ITGAV Integrin alpha-V in Homo sapiens [P06756] (entries 1 to 274 of 1098)

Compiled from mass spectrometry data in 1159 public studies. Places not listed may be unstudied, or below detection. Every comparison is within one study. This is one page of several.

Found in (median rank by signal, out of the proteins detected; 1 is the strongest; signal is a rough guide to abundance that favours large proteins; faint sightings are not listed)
- proximal tubular epithelial cells | rank 41 of 6400 (1 study)
- renal proximal tubular epithelial cells (Homo sapiens with BK polyomavirus) | rank 75 of 7500 (1 study)
- renal proximal tubular epithelial cells | rank 82 of 7500 (1 study)
- kidney tubular epithelial cells | rank 96 of 9200 (1 study)
- astrocytes (Homo sapiens with Severe acute respiratory syndrome coronavirus 2) | rank 82 of 5600 (1 study)
- astrocytes (Homo sapiens with Human immunodeficiency virus 1 with Severe acute respiratory syndrome coronavirus 2) | rank 82 of 5600 (1 study)
- retinal pigment epithelium | rank 120 of 7100 (1 study)
- 3D bone model | rank 100 of 3300 (1 study)
- osteoblasts | rank 160 of 7100 (1 study)
- UPMM2 cells | rank 110 of 3000 (1 study)
- UPMM3 cells | rank 120 of 3200 (1 study)
- pancreatic cancer cell lines | rank 140 of 3500 (1 study)
- N/TERT-1 keratinocytes | rank 200 of 6900 (1 study)
- valve interstitial cells | rank 210 of 7600 (1 study)
- HFFF2 cells | rank 220 of 6700 (1 study)
- fibroblasts (Homo sapiens with Human betaherpesvirus 5) | rank 230 of 6900 (1 study)
- iPSC-derived retinal pigment epithelium | rank 250 of 7600 (1 study)
- endothelial cells | rank 200 of 4300 (1 study)
- OV231 cells | rank 260 of 7200 (1 study)
- cancer-associated fibroblasts | rank 250 of 6700 (2 studies, 150 to 350)
- myospheres | rank 150 of 2500 (1 study)
- HBLAK cells | rank 160 of 2400 (1 study)
- HFFF-TERT fibroblasts (Homo sapiens with human cytomegalovirus) | rank 260 of 5800 (1 study)
- bile duct | rank 240 of 4600 (1 study)
- ARPE-19 cells | rank 280 of 6600 (2 studies, 80 to 490)
- lentoid bodies | rank 340 of 8700 (1 study)
- synovial membrane | rank 300 of 7000 (1 study)
- coronary artery smooth muscle cells | rank 220 of 3600 (2 studies, 190 to 240)
- iPSC-derived astrocytes (Homo sapiens with JC polyomavirus) | rank 320 of 7600 (1 study)
- SW1710 cells | rank 190 of 2500 (1 study)
- HK-2 cells (Homo sapiens with Severe acute respiratory syndrome coronavirus 2) | rank 250 of 4300 (1 study)
- Tig120 fibroblasts | rank 230 of 3500 (1 study)
- occipital artery | rank 250 of 4200 (1 study)
- pericytes (Homo sapiens with Severe acute respiratory syndrome coronavirus 2) | rank 310 of 6500 (1 study)
- temporal artery | rank 260 of 4200 (1 study)
- placenta barrier model | rank 330 of 7000 (1 study)
- iPSC-derived cardioids | rank 280 of 4600 (1 study)
- cultured adipocytes | rank 340 of 6000 (1 study)
- HFFF-TERT fibroblasts (Homo sapiens with Vaccinia virus) | rank 390 of 6900 (2 studies, 270 to 510)
- HFFF-TERT fibroblasts | rank 390 of 6900 (2 studies, 260 to 510)
- ovarian clear cell carcinoma cells | rank 370 of 6100 (1 study)
- internal thoracic artery endothelial cells | rank 260 of 3000 (1 study)
- cartilage chondrocytes | rank 260 of 3100 (1 study)
- bone marrow stromal stem cells | rank 290 of 3700 (1 study)
- pericytes (Homo sapiens with Human immunodeficiency virus 1 with Severe acute respiratory syndrome coronavirus 2) | rank 380 of 6500 (1 study)
- glomerulus | rank 190 of 1600 (6 studies, 76 to 650)
- A-498 cells | rank 350 of 5300 (2 studies, 240 to 460)
- MRC-5 cells (Homo sapiens with Simian adenovirus Y25 with Severe acute respiratory syndrome coronavirus 2) | rank 380 of 5900 (1 study)
- synovial fibroblasts | rank 230 of 2200 (3 studies, 180 to 270)
- fibroblasts (Homo sapiens with Murine respirovirus) | rank 430 of 7300 (1 study)
- hepatic stellate cells | rank 400 of 6400 (1 study)
- carotid atherosclerotic plaque | rank 280 of 3000 (2 studies, 140 to 410)
- bone marrow stromal cells | rank 290 of 2800 (2 studies, 280 to 300)
- pericytes | rank 440 of 6500 (1 study)
- breast cell lines | rank 270 of 2300 (1 study)
- blood outgrowth endothelial cells | rank 500 of 8300 (1 study)
- D283 Med cells | rank 540 of 9600 (1 study)
- cartilage | rank 140 of 620 (1 study)
- RMG-1 cells | rank 280 of 2500 (1 study)
- glomeruli | rank 350 of 3800 (2 studies, 200 to 500)
- infrarenal aorta | rank 280 of 2300 (1 study)
- urothelial cells | rank 500 of 7500 (1 study)
- cancer cell lines | rank 490 of 6900 (2 studies, 360 to 620)
- A549 cells (Homo sapiens with Simian adenovirus Y25 with Severe acute respiratory syndrome coronavirus 2) | rank 470 of 6400 (1 study)
- ReN-derived astrocytes | rank 280 of 2300 (1 study)
- iPSC-derived endothelial cells | rank 490 of 6700 (1 study)
- HUVEC | rank 470 of 6000 (7 studies, 220 to 1700)
- exocrine pancreas parenchyma | rank 300 of 2500 (1 study)
- pleura | rank 460 of 5500 (1 study)
- brown adipocytes | rank 340 of 3100 (1 study)
- urothelial cells (Homo sapiens with BK polyomavirus) | rank 540 of 7500 (1 study)
- mitral valve | rank 270 of 1900 (2 studies, 160 to 380)
- iris | rank 330 of 2800 (1 study)
- bone marrow mesenchymal stromal cells | rank 440 of 4800 (2 studies, 330 to 550)
- thoracic aorta | rank 530 of 6800 (1 study)
- mesangial cells | rank 540 of 6800 (1 study)
- SF188 cells | rank 340 of 2800 (1 study)
- neuroblastoma cells | rank 190 of 800 (1 study)
- RPTEC/TERT1 cells | rank 380 of 3300 (2 studies, 230 to 530)
- coronary artery endothelial cells | rank 420 of 3900 (4 studies, 82 to 690)
- organotypic epidermis | rank 550 of 6700 (1 study)
- DKFZ-BT66 cells | rank 510 of 5700 (1 study)
- low-grade serous ovarian carcinoma cell lines | rank 510 of 5500 (1 study)
- 1BR3-hTERT cells | rank 600 of 7400 (1 study)
- WM239A cells | rank 590 of 7200 (1 study)
- dermal lymphatic endothelial cells | rank 480 of 4600 (1 study)
- podocytes | rank 360 of 2700 (2 studies, 350 to 380)
- HFFF-TERT fibroblasts (Homo sapiens with Human betaherpesvirus 5) | rank 590 of 7000 (2 studies, 250 to 940)
- HFE145 cells | rank 350 of 2400 (1 study)
- U251 cells | rank 530 of 5400 (3 studies, 460 to 1500)
- epiretinal membrane | rank 240 of 1200 (1 study)
- mesenchymal stem cells | rank 500 of 4800 (4 studies, 440 to 680)
- carotid artery | rank 260 of 1300 (2 studies)
- iPSC-derived cardiac cells | rank 610 of 6800 (1 study)
- fibroblasts (Homo sapiens with human cytomegalovirus) | rank 600 of 6600 (1 study)
- SK-MEL-28 cells | rank 630 of 7000 (2 studies, 570 to 680)
- HLE-B3 cells | rank 510 of 4600 (1 study)
- SaOS-2 cells | rank 630 of 7000 (1 study)
- NP/inner annulus fibrosus | rank 240 of 990 (1 study)
- cervical squamous cell carcinoma cells | rank 610 of 6300 (1 study)
- skeletal muscle myotubes | rank 450 of 3400 (2 studies, 220 to 690)
- BT-20 cells | rank 600 of 6000 (2 studies, 320 to 890)
- iPSC-derived astrocytes | rank 650 of 6800 (4 studies, 110 to 990)
- Capan-2 cells | rank 390 of 2400 (3 studies, 350 to 480)
- fibroblasts | rank 600 of 5700 (6 studies, 230 to 1200)
- A549 cells (Homo sapiens with Human adenovirus C serotype 5) | rank 600 of 5600 (1 study)
- bone marrow mesenchymal stem cells | rank 510 of 4000 (3 studies, 330 to 560)
- THP-1 macrophages (Homo sapiens with Vaccinia virus) | rank 690 of 7200 (1 study)
- Hep3B2.1-7 cells | rank 660 of 6600 (1 study)
- aortic endothelial cells | rank 640 of 6100 (2 studies, 390 to 890)
- hTERT RPE-1 cells | rank 690 of 7100 (3 studies, 320 to 1500)
- embryoid bodies | rank 700 of 7200 (1 study)
- A549-hACE2 cells (Homo sapiens with Severe acute respiratory syndrome coronavirus 2) | rank 680 of 6700 (1 study)
- dermal fibroblasts | rank 610 of 5300 (10 studies, middle half 570 to 800)
- OKF6/TERT1 cells | rank 550 of 4100 (1 study)
- craniopharyngioma | rank 510 of 3600 (1 study)
- induced hepatocytes | rank 660 of 5900 (1 study)
- midbrain organoids | rank 680 of 6300 (1 study)
- A549-hACE2 cells | rank 700 of 6700 (1 study)
- HFF cells infected with parasites (Toxoplasma gondii with Homo sapiens) | rank 550 of 4000 (1 study)
- brain microvascular endothelial cells | rank 600 of 4900 (5 studies, 500 to 1200)
- cardiac endothelial cells | rank 800 of 8400 (1 study)
- liver endothelial cells | rank 810 of 8400 (1 study)
- placental villi (Homo sapiens with Zika virus) | rank 510 of 3200 (1 study)
- skin fibroblasts | rank 560 of 3900 (8 studies, middle half 480 to 770)
- amnion | rank 410 of 2100 (1 study)
- MRC-5 cells | rank 540 of 3500 (3 studies, 270 to 1200)
- pancreatic tumor | rank 640 of 5100 (4 studies, 480 to 780)
- differentiated neural progenitor cells | rank 700 of 5900 (1 study)
- RCC4 cells | rank 720 of 6300 (1 study)
- A2780 cells | rank 720 of 6100 (4 studies, 460 to 1000)
- HFFF2 cells (Homo sapiens with Human betaherpesvirus 5) | rank 760 of 6800 (1 study)
- placental villi | rank 520 of 3200 (1 study)
- pancreatic duct-like organoids | rank 660 of 5200 (2 studies, 300 to 1000)
- inner annulus fibrosus | rank 290 of 970 (1 study)
- endothelial colony forming cells | rank 850 of 8300 (1 study)
- cardiac fibroblasts | rank 530 of 3200 (2 studies, 350 to 700)
- NCH82 cells | rank 480 of 2600 (1 study)
- HPAC cells | rank 610 of 4300 (2 studies, 580 to 640)
- DKFZ-BT40 cells | rank 700 of 5600 (1 study)
- glioblastoma cells | rank 750 of 6400 (5 studies, 520 to 1000)
- iPSC-derived cardiomyocytes | rank 730 of 6000 (7 studies, 490 to 2800)
- cholangiocytes | rank 820 of 7500 (1 study)
- foreskin fibroblasts | rank 520 of 3000 (3 studies, 260 to 1300)
- Huh7 cells | rank 780 of 6500 (14 studies, middle half 620 to 1500)
- colon submucosa/wall | rank 530 of 3000 (1 study)
- decidua | rank 420 of 1900 (1 study)
- adipocytes | rank 590 of 3700 (2 studies, 220 to 960)
- SNU-423 cells | rank 800 of 6600 (1 study)
- H4 cells | rank 700 of 5100 (1 study)
- bladder cancer cell lines | rank 690 of 4900 (1 study)
- LM2 cells | rank 870 of 7400 (1 study)
- Calu-3 cells | rank 870 of 7400 (2 studies, 230 to 1500)
- lung microvascular endothelial cells | rank 680 of 4600 (1 study)
- 1321N1 cells | rank 1100 of 11000 (1 study)
- pancreatic tumor stroma | rank 440 of 1900 (1 study)
- prefrontal cortex | rank 940 of 8500 (1 study)
- SGBS preadipocytes | rank 520 of 2600 (1 study)
- dermal microvascular endothelial cells | rank 850 of 6700 (2 studies, 700 to 990)
- Huh7 cells (Homo sapiens with SARS coronavirus) | rank 840 of 6500 (1 study)
- ERα-CALUX cells | rank 720 of 4700 (1 study)
- lung endothelial cells | rank 960 of 8500 (1 study)
- urothelial tumor cells | rank 640 of 3700 (1 study)
- luminal progenitor cells | rank 800 of 5800 (1 study)
- Calu-3 cells (Homo sapiens with Severe acute respiratory syndrome coronavirus 2) | rank 910 of 7400 (4 studies, 320 to 1500)
- RH36 cells | rank 690 of 4300 (1 study)
- KGN cells | rank 670 of 4100 (3 studies, 370 to 890)
- 143B cells | rank 720 of 4500 (1 study)
- RT-112 cells | rank 540 of 2600 (1 study)
- astrocytes | rank 680 of 4000 (3 studies, 53 to 820)
- MD55A3 cells | rank 950 of 7700 (1 study)
- iPSC-derived myoblasts | rank 840 of 5700 (1 study)
- tumor | rank 880 of 6200 (1 study)
- liver spheroids | rank 860 of 5900 (1 study)
- chorionic villi | rank 380 of 1100 (2 studies, 280 to 480)
- SKOV3-IP1 cells | rank 900 of 6300 (1 study)
- A549 cells | rank 890 of 6200 (30 studies, middle half 660 to 1200)
- umbilical artery | rank 250 of 500 (1 study)
- NCI-H1568 cells | rank 960 of 7200 (1 study)
- MDA-MB-435 cells | rank 510 of 2000 (1 study)
- metastatic pancreatic ductal adenocarcinoma tumor | rank 950 of 7000 (1 study)
- bronchial epithelial cells (Homo sapiens with Severe acute respiratory syndrome-related coronavirus) | rank 840 of 5400 (1 study)
- bronchial epithelial cells (Homo sapiens with Severe acute respiratory syndrome coronavirus 2) | rank 840 of 5400 (1 study)
- inner limiting membrane | rank 300 of 670 (1 study)
- outer annulus fibrosus | rank 450 of 1500 (1 study)
- SU.86.86 cells | rank 1000 of 7900 (1 study)
- SK-N-SH cells (Homo sapiens with Severe acute respiratory syndrome coronavirus 2) | rank 800 of 4600 (1 study)
- Panc-1 cells | rank 890 of 5600 (8 studies, middle half 720 to 1100)
- RPE1 cells | rank 730 of 3800 (4 studies, 580 to 1100)
- cardiac microtissue | rank 680 of 3300 (1 study)
- OV81.2 cells | rank 1000 of 7200 (1 study)
- pancreatic tumor epithelium | rank 670 of 3200 (1 study)
- GAMG cells | rank 1000 of 7000 (2 studies, 730 to 1300)
- HSMM-C3 cells | rank 780 of 4100 (1 study)
- fibroblastic foci | rank 540 of 2000 (2 studies, 500 to 580)
- thyroid gland | rank 780 of 4100 (2 studies, 690 to 860)
- kidney endothelial cells | rank 1100 of 8500 (1 study)
- iPSC-derived neural cells | rank 1100 of 8300 (1 study)
- adipose-derived stem cells | rank 680 of 3100 (1 study)
- TIG-3 cells | rank 1000 of 6700 (1 study)
- HMC3 cells | rank 1100 of 8100 (2 studies, 1000 to 1200)
- BJ fibroblasts | rank 620 of 2500 (1 study)
- Hs 578T cells | rank 930 of 5600 (2 studies, 330 to 1500)
- ovarian carcinoma | rank 830 of 4400 (1 study)
- meningioma | rank 580 of 2100 (1 study)
- glioma stem cells | rank 1000 of 7000 (3 studies, 870 to 1500)
- aortic smooth muscle cells | rank 910 of 5300 (1 study)
- 786-O cells | rank 550 of 1900 (2 studies, 520 to 580)
- brain endothelial cells | rank 1200 of 8500 (1 study)
- A549 cells (Homo sapiens with Severe acute respiratory syndrome coronavirus 2) | rank 810 of 4100 (4 studies, 650 to 1900)
- C-28/I2 cells | rank 780 of 3800 (1 study)
- breast | rank 980 of 5900 (3 studies, 910 to 1200)
- AC16 cells (Homo sapiens with Severe acute respiratory syndrome coronavirus 2) | rank 850 of 4400 (1 study)
- aortic valve | rank 800 of 3800 (1 study)
- bronchial epithelial cells | rank 780 of 3700 (3 studies, 720 to 800)
- articular cartilage | rank 800 of 3800 (2 studies, 290 to 1300)
- iPSC-derived neuronal cells | rank 1100 of 7600 (1 study)
- endometrial stromal cells | rank 460 of 1300 (1 study)
- meninges | rank 680 of 2800 (2 studies, 500 to 870)
- dental pulp stem cells | rank 860 of 4400 (1 study)
- MCF7 and T47D cells | rank 1100 of 7400 (1 study)
- HPNE cells | rank 920 of 4900 (1 study)
- HUVEC-CS cells | rank 1000 of 5900 (1 study)
- Ishikawa cells | rank 960 of 5400 (2 studies, 790 to 1100)
- gingival fibroblasts (Homo sapiens with Human alphaherpesvirus 1) | rank 940 of 5200 (1 study)
- giant cell tumor of bone cells | rank 1100 of 7000 (1 study)
- amniotic fluid cells | rank 620 of 2200 (2 studies, 290 to 950)
- lung adenocarcinoma cells | rank 1100 of 7100 (2 studies, 420 to 1800)
- UMRC-2 cells | rank 650 of 2400 (1 study)
- VM-Cub-1 cells | rank 640 of 2400 (1 study)
- HCCLM3 cells | rank 1000 of 5800 (1 study)
- U-87 MG cells | rank 1100 of 7400 (3 studies, 930 to 1300)
- SK-OV-3 cells | rank 830 of 3900 (5 studies, 260 to 1700)
- A549 cells (Homo sapiens with Influenza A virus) | rank 1100 of 7100 (4 studies, 710 to 1700)
- heart left ventricle | rank 1100 of 6800 (2 studies, 740 to 1500)
- Caki-2 cells | rank 770 of 3300 (1 study)
- Huh-7 Lunet cells | rank 710 of 2700 (1 study)
- nasal mucosa | rank 860 of 4000 (1 study)
- trophectoderm stem cells | rank 750 of 3000 (1 study)
- kidney tubulointerstitium | rank 1100 of 6800 (1 study)
- MDA-MB-468 cells | rank 1000 of 5600 (5 studies, 670 to 1300)
- myoblasts | rank 720 of 2700 (2 studies, 660 to 780)
- myoblasts (Homo sapiens with Zika virus) | rank 800 of 3300 (1 study)
- DAOY cells | rank 1100 of 5900 (2 studies, 670 to 1500)
- liver sinusoidal endothelial cells | rank 1200 of 6800 (1 study)
- MEL202 R625G-DEG cells | rank 1300 of 7900 (1 study)
- PEO1 cells | rank 1100 of 6300 (1 study)
- VL-17A cells | rank 1100 of 6100 (1 study)
- iPSC-derived microglia | rank 1100 of 6500 (3 studies, 560 to 1400)
- olfactory neuroepithelial cells | rank 780 of 2900 (1 study)
- epidermis of skin equivalent | rank 870 of 3700 (1 study)
- HCA2 fibroblasts | rank 640 of 2000 (1 study)
- BJ-5ta cells | rank 1200 of 6400 (1 study)
- A549 cells (Homo sapiens with Influenza B virus) | rank 1100 of 5300 (1 study)
- femoral artery | rank 880 of 3600 (1 study)
- myotubes | rank 740 of 2500 (3 studies, 340 to 1300)
- high-grade glioma | rank 870 of 3500 (2 studies, 770 to 970)
- A549-ACE2 cells (Homo sapiens with Severe acute respiratory syndrome coronavirus 2) | rank 1100 of 6000 (2 studies, 590 to 1700)
- A549-ACE2 cells | rank 1100 of 6000 (2 studies, 520 to 1800)
- cortex-derived Silk-Ovarioids | rank 360 of 580 (1 study)
- MKN45 cells | rank 740 of 2400 (1 study)
- osteosarcoma cells | rank 1300 of 7100 (1 study)
- SK-N-SH cells | rank 860 of 3300 (1 study)
- KURAMOCHI cells | rank 1100 of 5100 (1 study)
- dermis | rank 750 of 2500 (2 studies, 250 to 1300)
- Huh7 cells (Homo sapiens with MERS coronavirus) | rank 1200 of 6900 (1 study)
- subcutaneous adipose tissue | rank 840 of 3100 (4 studies, 760 to 1400)
- intestinal organoid monolayers (Homo sapiens with microbial community) | rank 1200 of 6300 (1 study)
- keratinocytes | rank 980 of 4100 (6 studies, 390 to 2000)
- neuroepithelial stem cells | rank 880 of 3200 (1 study)
- HFF-1 cells (Homo sapiens with Human betaherpesvirus 5) | rank 1100 of 5100 (1 study)
- NCI-H838 cells | rank 870 of 3100 (1 study)
- skin organoid epidermis | rank 1300 of 7100 (1 study)
- appendix | rank 700 of 2000 (1 study)